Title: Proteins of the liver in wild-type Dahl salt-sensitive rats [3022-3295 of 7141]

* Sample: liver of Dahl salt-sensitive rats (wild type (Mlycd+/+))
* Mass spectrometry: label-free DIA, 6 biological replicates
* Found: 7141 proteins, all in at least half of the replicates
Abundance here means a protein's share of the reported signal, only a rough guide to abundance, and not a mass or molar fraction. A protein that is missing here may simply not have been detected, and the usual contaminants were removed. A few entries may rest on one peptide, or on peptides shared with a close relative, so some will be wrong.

Ptpn12 (Tyrosine-protein phosphatase non-receptor type 12): 16 ppm; Rbm15 (RNA-binding protein 15): 16 ppm; Efr3a (EFR3 homolog A): 16 ppm; Arhgap12 (Rho GTPase-activating protein 12): 16 ppm; Ppp1cb (Serine/threonine-protein phosphatase PP1-beta catalytic subunit): 16 ppm; Nmt1 (Glycylpeptide N-tetradecanoyltransferase 1): 16 ppm; Stk4 (non-specific serine/threonine protein kinase): 16 ppm; Gipc1 (PDZ domain-containing protein GIPC1): 16 ppm; Commd7 (COMM domain containing 7): 16 ppm; Q4KLH7: 16 ppm; Ergic2 (Endoplasmic reticulum-Golgi intermediate compartment protein): 16 ppm; Ube2g2 (Ubiquitin-conjugating enzyme E2G 2): 16 ppm; Yars2 (Tyrosine--tRNA ligase, mitochondrial): 16 ppm; Wnk1 (Serine/threonine-protein kinase WNK1): 16 ppm; Bloc1s2 (Biogenesis of lysosome-related organelles complex-1 subunit 2): 16 ppm; Utrn (Utrophin): 16 ppm; Ninj1 (Ninjurin-1): 16 ppm; Dpy19l1 (Protein C-mannosyl-transferase DPY19L1): 16 ppm; Thoc1 (THO complex subunit 1): 16 ppm; Slc39a7 (Zinc transporter SLC39A7): 16 ppm; Hnrnpa0 (Heterogeneous nuclear ribonucleoprotein A0): 16 ppm; Metap2 (Methionine aminopeptidase 2): 16 ppm.
Pkm (Pyruvate kinase PKM): 16 ppm; Kin (DNA/RNA-binding protein KIN17): 16 ppm, found in 5 of 6; Slc25a44 (Solute carrier family 25, member 44): 16 ppm; Commd3 (COMM domain-containing protein 3): 16 ppm; Naa35 (N-alpha-acetyltransferase 35, NatC auxiliary subunit): 16 ppm; Amn (Protein amnionless): 16 ppm; Vps33a (Vacuolar protein sorting-associated protein 33A): 16 ppm; Rpia (Ribose-5-phosphate isomerase): 16 ppm; Tmx1 (Thioredoxin-related transmembrane protein 1): 16 ppm; Septin8 (Septin-8): 16 ppm; Tns2 (Tensin 2): 16 ppm; Magix (PDZ domain-containing protein MAGIX): 16 ppm; Ces2c (Acylcarnitine hydrolase): 16 ppm; A0A8I6GM43: 16 ppm; Scrib (Protein scribble homolog): 16 ppm; Cpeb3 (Cytoplasmic polyadenylation element binding protein 3): 16 ppm; D4A2C6: 16 ppm; Trabd (TraB domain containing): 16 ppm; Aph1a (Carbonic anhydrase 14): 16 ppm; Ogt (UDP-N-acetylglucosamine--peptide N-acetylglucosaminyltransferase 110 kDa subunit): 15 ppm; Alg13 (UDP-N-acetylglucosamine transferase subunit ALG13): 15 ppm; Stx5 (Syntaxin-5): 15 ppm.
Mrpl40 (Large ribosomal subunit protein mL40): 15 ppm; Cox19 (Cytochrome c oxidase assembly protein COX19): 15 ppm; Dmac1 (Distal membrane arm assembly component 1): 15 ppm; Mfn2 (Mitofusin-2): 15 ppm; Taco1 (Translational activator of cytochrome c oxidase 1): 15 ppm; Txlna (Taxilin alpha): 15 ppm; Drap1 (Dr1-associated corepressor): 15 ppm; Nup107 (Nuclear pore complex protein Nup107): 15 ppm; Bin1 (Myc box-dependent-interacting protein 1): 15 ppm; Adgrl2 (Adhesion G protein-coupled receptor L2): 15 ppm; A0A8I6AB58: 15 ppm; Gzmm (Granzyme M): 15 ppm; Stam (Signal transducing adaptor molecule): 15 ppm; P20759 (Ig gamma-1 chain C region): 15 ppm; Rnf25 (Ring finger protein 25): 15 ppm; Ago2 (Protein argonaute-2): 15 ppm; Rap1gds1 (Rap1 GTPase-GDP dissociation stimulator 1): 15 ppm; Yif1a (Protein YIF1): 15 ppm; Grsf1 (G-rich sequence factor 1): 15 ppm; A0A8I6A9K9: 15 ppm; Cisd3 (CDGSH iron sulfur domain 3): 15 ppm; A0A8I5Y2B8: 15 ppm.
Nck1 (Cytoplasmic protein): 15 ppm; Pepd (Xaa-Pro dipeptidase): 15 ppm; Ube2e3 (E2 ubiquitin-conjugating enzyme): 15 ppm; Eng (Endoglin): 15 ppm; Tmx3 (Protein disulfide-isomerase TMX3): 15 ppm; Lmf1 (Lipase maturation factor): 15 ppm; Chkb (Choline/ethanolamine kinase): 15 ppm; ENSRNOG00000064147 (Histidine--tRNA ligase, cytoplasmic): 15 ppm; Smim14 (Small integral membrane protein 14): 15 ppm; P16391 (RT1 class I histocompatibility antigen, AA alpha chain): 15 ppm; Wbp11 (WW domain-binding protein 11): 15 ppm; Tfrc (Transferrin receptor protein 1): 15 ppm; Cnpy3 (Protein canopy homolog 3): 15 ppm; Hars2 (histidine--tRNA ligase): 15 ppm; Tbcd (Tubulin-specific chaperone D): 15 ppm; Entpd8 (Ectonucleoside triphosphate diphosphohydrolase 8): 15 ppm; Fmr1 (Fragile X messenger ribonucleoprotein 1): 15 ppm; Lrrfip1 (Leucine-rich repeat flightless-interacting protein 1): 15 ppm; Nckap1 (Nck-associated protein 1): 15 ppm; Xrcc6 (X-ray repair cross complementing 6): 15 ppm; Mfn1 (Mitofusin-1): 15 ppm; Gatd1 (Glutamine amidotransferase-like class 1 domain-containing protein 1): 15 ppm.
Trappc1 (Trafficking protein particle complex subunit 1): 15 ppm; Fam3c (Protein FAM3C): 15 ppm; Cnp (2',3'-cyclic-nucleotide 3'-phosphodiesterase): 15 ppm; Elp2 (Elongator complex protein 2): 15 ppm; Exoc2 (Exocyst complex component 2): 15 ppm; Tsnax (Translin-associated protein X): 15 ppm; Dars2 (Aspartate--tRNA ligase, mitochondrial): 15 ppm; Papola (Poly(A) polymerase): 15 ppm; A0A8I6ACW6: 15 ppm; Ankfy1 (Rabankyrin-5): 15 ppm; Commd10 (COMM domain containing 10): 15 ppm; Ube2a (Ubiquitin-conjugating enzyme E2A): 15 ppm; Cd82 (CD82 antigen): 15 ppm; Sdc1 (Syndecan-1): 15 ppm; Prox1 (Prospero homeobox 1): 15 ppm; Cdk16 (Cyclin-dependent kinase 16): 15 ppm; Cpa3 (Mast cell carboxypeptidase A): 15 ppm; Trim21 (E3 ubiquitin-protein ligase TRIM21): 15 ppm; Dusp23 (Dual specificity protein phosphatase 23): 15 ppm; Mrpl32 (Large ribosomal subunit protein bL32m): 15 ppm; Myg1 (MYG1 exonuclease): 15 ppm; Inhbc (Inhibin beta C chain): 15 ppm.
Tbc1d8 (TBC1 domain family, member 8): 15 ppm; Fip1l1 (Pre-mRNA 3'-end-processing factor FIP1): 15 ppm; Hspd1l1 (60 kDa heat shock protein, mitochondrial): 15 ppm; Nasp (Nuclear autoantigenic sperm protein): 15 ppm; Scfd2 (Sec1 family domain containing 2): 15 ppm; Armc8 (Armadillo repeat-containing protein 8): 15 ppm; Cacna1b (Voltage-dependent N-type calcium channel subunit alpha-1B): 15 ppm; Apoc3 (Apolipoprotein C-III): 15 ppm; Cert1 (Ceramide transfer protein): 15 ppm; Nup88 (Nuclear pore complex protein Nup88): 15 ppm; Ube4b (Ubiquitin conjugation factor E4): 15 ppm; Them6 (Protein THEM6): 15 ppm; Mrpl16 (Large ribosomal subunit protein uL16m): 15 ppm; Aars2 (Alanine--tRNA ligase, mitochondrial): 15 ppm; Thbs1 (Thrombospondin-1): 15 ppm; Pnn (Pinin): 15 ppm; Top2b (DNA topoisomerase 2): 15 ppm; Hmga1 (High mobility group protein HMG-I/HMG-Y): 15 ppm; Rabggtb (Geranylgeranyl transferase type-2 subunit beta): 15 ppm; Nek9 (Serine/threonine-protein kinase Nek9): 15 ppm; Kdsr (3-dehydrosphinganine reductase): 15 ppm; Sh3gl1 (Endophilin-A2): 15 ppm.
F7EYK0: 15 ppm; Pde12 (2',5'-phosphodiesterase 12): 15 ppm; Clip1 (CAP-Gly domain-containing linker protein 1): 15 ppm; Myo1e (Unconventional myosin-Ie): 15 ppm; Lyrm1 (LYR motif-containing protein 1): 14 ppm; Amph (Amphiphysin): 14 ppm; Myef2 (Myelin expression factor 2): 14 ppm; Lgalsl (Galectin): 14 ppm; Dhx29 (ATP-dependent RNA helicase DHX29): 14 ppm; Apoa5 (Apolipoprotein A-V): 14 ppm; Rundc1 (RUN domain containing 1): 14 ppm; Gtf2b (Transcription initiation factor IIB): 14 ppm; Nudt13 (NAD(P)H pyrophosphatase NUDT13, mitochondrial): 14 ppm; Rhoc (Ras homolog family member C): 14 ppm; Pld4 (Phospholipase D family, member 4): 14 ppm; Atg4b (Cysteine protease ATG4B): 14 ppm; Nup85 (Nuclear pore complex protein Nup85): 14 ppm; Dap3 (Small ribosomal subunit protein mS29): 14 ppm; Timmdc1 (Complex I assembly factor TIMMDC1, mitochondrial): 14 ppm; Lancl2 (LanC-like protein 2): 14 ppm; Abcb6 (ATP-binding cassette sub-family B member 6): 14 ppm; Vamp4 (Vesicle-associated membrane protein 4): 14 ppm.
Mrps31 (Small ribosomal subunit protein mS31): 14 ppm; Nudt14 (Uridine diphosphate glucose pyrophosphatase NUDT14): 14 ppm; Lratd2 (LRAT domain containing 2): 14 ppm; Dnase2 (Deoxyribonuclease-2-alpha): 14 ppm; Nob1 (RNA-binding protein NOB1): 14 ppm; A0A1W2Q645: 14 ppm; Gucy1b1 (Guanylate cyclase soluble subunit beta-1): 14 ppm; Cyba (Cytochrome b-245 light chain): 14 ppm; Rab17 (Ras-related protein Rab-17): 14 ppm; Abcb4 (Phosphatidylcholine translocator ABCB4): 14 ppm; Wdr11 (WD repeat domain 11): 14 ppm; Pros1 (Vitamin K-dependent protein S): 14 ppm; Pglyrp2 (Peptidoglycan recognition protein 2): 14 ppm; Cdkn1b (Cyclin-dependent kinase inhibitor 1B): 14 ppm; Tcaf1 (TRPM8 channel-associated factor 1): 14 ppm; Uba7 (Ubiquitin-like modifier activating enzyme 7): 14 ppm; Zc3h18 (Zinc finger CCCH domain-containing protein 18): 14 ppm; Itgav (Integrin subunit alpha V): 14 ppm; Sdc2 (Syndecan-2): 14 ppm; Gltpd2 (Glycolipid transfer protein domain containing 2): 14 ppm; Cybb (NADPH oxidase 2): 14 ppm; Pitpna (Phosphatidylinositol transfer protein alpha isoform): 14 ppm.
Nufip2 (Nuclear FMR1 interacting protein 2): 14 ppm; Ndufaf7 (Protein arginine methyltransferase NDUFAF7, mitochondrial): 14 ppm; Ifih1 (Interferon-induced helicase C domain-containing protein 1): 14 ppm; Inpp5b (Type II inositol 1,4,5-trisphosphate 5-phosphatase): 14 ppm; Rptor (Regulatory associated protein of MTOR, complex 1): 14 ppm; Rpa3l1 (Replication protein A 14 kDa subunit): 14 ppm; Acsl4 (Long-chain-fatty-acid--CoA ligase 4): 14 ppm; Ldlrap1 (Low density lipoprotein receptor adapter protein 1): 14 ppm; Q642A9: 14 ppm; Srsf11 (Serine and arginine rich splicing factor 11): 14 ppm; Rab43 (Ras-related protein Rab-43): 14 ppm; A0A8I6AP98: 14 ppm; Baiap2 (BAR/IMD domain-containing adapter protein 2): 14 ppm; Tmx2 (Thioredoxin-related transmembrane protein 2): 14 ppm; Naa25 (N-alpha-acetyltransferase 25, NatB auxiliary subunit): 14 ppm; Usp19 (Ubiquitin carboxyl-terminal hydrolase 19): 14 ppm; Tprg1l (Tumor protein p63-regulated gene 1-like protein): 14 ppm; ENSRNOG00000066766 (GB1/RHD3-type G domain-containing protein): 14 ppm; A0A8I6A2B3: 14 ppm; Pus7 (Pseudouridylate synthase 7 homolog): 14 ppm; Trmu (Mitochondrial tRNA-specific 2-thiouridylase 1): 14 ppm; Eif2b1 (Translation initiation factor eIF2B subunit alpha): 14 ppm.
Mtus1 (Microtubule-associated tumor suppressor 1 homolog): 14 ppm; Ogfr (Opioid growth factor receptor): 14 ppm; Arl2 (ADP-ribosylation factor-like protein 2): 14 ppm; Gpld1 (Phosphatidylinositol-glycan-specific phospholipase D): 14 ppm; Nt5c (5', 3'-nucleotidase, cytosolic): 14 ppm; Qng1 (Queuosine 5'-phosphate N-glycosylase/hydrolase): 14 ppm; Ppp1r21 (Protein phosphatase 1 regulatory subunit 21): 14 ppm; A0A1B0GWY3: 14 ppm; Oxsr1 (Serine/threonine-protein kinase OSR1): 14 ppm; Apoc4 (Apolipoprotein C-IV): 14 ppm; Zpr1 (Zinc finger protein ZPR1): 14 ppm; B5DF48: 14 ppm; Mbd2 (Methyl-CpG binding domain protein 2): 14 ppm; Ltn1 (E3 ubiquitin-protein ligase listerin): 14 ppm; G3V985: 14 ppm; Nceh1 (Neutral cholesterol ester hydrolase 1): 14 ppm; Itprid2 (ITPR interacting domain containing 2): 14 ppm; Praf2 (PRA1 family protein): 14 ppm; Mrps35 (Mitochondrial ribosomal protein S35): 14 ppm; Rtp3 (Receptor (chemosensory) transporter protein 3): 14 ppm; Thtpa (Thiamine-triphosphatase): 14 ppm; Sptb (Spectrin beta chain): 14 ppm.
Cdk9 (Cyclin-dependent kinase 9): 14 ppm; A0A8I6AS97: 14 ppm; Tmem209 (Transmembrane protein 209): 14 ppm; Ssbl1 (Small RNA binding exonuclease protection factor La like 1): 14 ppm; Trip12 (E3 ubiquitin-protein ligase TRIP12): 14 ppm; Q3ZAU6: 14 ppm; Irgq (Immunity-related GTPase Q): 14 ppm; Ppfibp1 (PPFIA binding protein 1): 14 ppm; Rprd1b (Regulation of nuclear pre-mRNA domain-containing protein): 14 ppm; Acbd5 (Acyl-CoA-binding domain-containing protein 5): 14 ppm; Ntpcr (Nucleoside-triphosphatase, cancer-related): 14 ppm; Vps29 (Vacuolar protein sorting-associated protein 29): 14 ppm; Rbm17 (Splicing factor 45): 14 ppm; Cpne1 (Copine-1): 14 ppm; Mrpl46 (Large ribosomal subunit protein mL46): 14 ppm; Rpl15l3 (Ribosomal protein L15): 14 ppm; Pramex1 (PRAME like, X-linked 1): 14 ppm; Ttc1 (Tetratricopeptide repeat protein 1): 14 ppm; Ergic3 (Endoplasmic reticulum-Golgi intermediate compartment protein): 14 ppm; Cul4b (Cullin-4B): 14 ppm; Cbx3 (Chromobox 3): 14 ppm; Tomm20 (Mitochondrial import receptor subunit TOM20 homolog): 14 ppm.
Akap9 (A-kinase anchoring protein 9): 14 ppm; Stom (Stomatin): 14 ppm; Atg7 (Ubiquitin-like modifier-activating enzyme ATG7): 14 ppm; Nars2 (Asparaginyl-tRNA synthetase): 14 ppm; Q6AY72 (UPF0449 protein C19orf25 homolog): 14 ppm; Stam2 (Signal transducing adapter molecule 2): 13 ppm; Smarcb1 (SWI/SNF-related matrix-associated actin-dependent regulator of chromatin subfamily B member 1): 13 ppm; Ccdc90b (Coiled-coil domain-containing protein 90B, mitochondrial): 13 ppm; A0A8I6AS54: 13 ppm; Rad23a (UV excision repair protein RAD23): 13 ppm; Dennd5b (DENN domain containing 5B): 13 ppm; Vasp (Vasodilator-stimulated phosphoprotein): 13 ppm; Rnf185 (E3 ubiquitin-protein ligase RNF185): 13 ppm; Smchd1 (Structural maintenance of chromosomes flexible hinge domain containing 1): 13 ppm; Dhrs2 (Dehydrogenase/reductase SDR family member 4): 13 ppm; Mpo (Myeloperoxidase): 13 ppm; Golim4 (Golgi integral membrane protein 4): 13 ppm; Ldah (Lipid droplet-associated hydrolase): 13 ppm; Col4a2 (Collagen type IV alpha 2 chain): 13 ppm; Kpna2 (Importin subunit alpha): 13 ppm; D3ZF21: 13 ppm; Slc31a2 (Copper transport protein): 13 ppm.
Csnk1d (Casein kinase I isoform delta): 13 ppm; Mrpl55 (Mitochondrial ribosomal protein L55): 13 ppm; Lcmt1 (Leucine carboxyl methyltransferase 1): 13 ppm; Fbln1 (Fibulin-1): 13 ppm; Fam91a1 (Fam91a1 protein): 13 ppm; Snx4 (Sorting nexin-4): 13 ppm; Slc7a2 (Cationic amino acid transporter 2): 13 ppm; Alg9 (Mannosyltransferase): 13 ppm; B2GUZ6: 13 ppm; Eloc (Elongin-C): 13 ppm.